**CDH13, Cadherin-13 in Gallus gallus**

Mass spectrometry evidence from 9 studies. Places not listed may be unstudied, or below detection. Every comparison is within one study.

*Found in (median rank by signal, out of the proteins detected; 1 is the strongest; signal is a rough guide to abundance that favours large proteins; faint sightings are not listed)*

- embryonic fibroblasts [#240 of 2300 (1 study)]
- breast muscle [#270 of 1300 (1 study)]
- blood plasma [#270 of 660 (1 study)]
- brain [#870 of 6300 (1 study)]
- skeletal muscle [#480 of 1000 (1 study)]
- bursa of Fabricius (Gallus gallus with Reticuloendotheliosis virus) [#1400 of 5600 (1 study)]
- DF-1 cells [#1100 of 2800 (1 study)]
- DF-1 cells (Gallus gallus with Infectious bursal disease virus) [#1100 of 2900 (1 study)]

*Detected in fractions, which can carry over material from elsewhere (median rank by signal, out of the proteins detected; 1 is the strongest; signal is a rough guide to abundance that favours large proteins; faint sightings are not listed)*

- pectoralis major muscle, sarcoplasmic reticulum [#34 of 1700 (1 study)]

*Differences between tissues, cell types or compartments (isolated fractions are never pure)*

- Gallus gallus embryo cells; migrasomes (collagen) vs cell body: 3.9× higher (n=3)